## Staphylococcus aureus Iron compound ABC transporter, iron compound-binding protein (SAUSA300_2136)

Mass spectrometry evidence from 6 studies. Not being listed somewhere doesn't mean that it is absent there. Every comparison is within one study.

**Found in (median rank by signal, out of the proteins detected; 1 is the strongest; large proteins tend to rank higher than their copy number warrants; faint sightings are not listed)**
  cultured cells  #350 of 1400 (6 studies, 130 to 490)

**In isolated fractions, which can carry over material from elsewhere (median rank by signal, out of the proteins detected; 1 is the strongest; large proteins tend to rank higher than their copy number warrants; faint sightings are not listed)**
  cultured cells, culture medium  #240 of 1400 (1 study)

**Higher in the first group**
  Staphylococcus aureus USA300 LAC wild-type cells grown in TSB; 500 µM 2,2-dipyridyl (6 h) vs untreated: 12x (n=3)
  Staphylococcus aureus USA300 Lac (JE2) cells; 6 µM L15 (5 h) vs DMSO: 2.7x (n=4)

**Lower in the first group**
  cells of Staphylococcus aureus USA300 LAC grown in TSB; 6 h vs 3 h of growth: 1.6x (n=4)
  cells of Staphylococcus aureus USA300 LAC grown in TSB; 16 h vs 3 h of growth: 1.5x (n=4)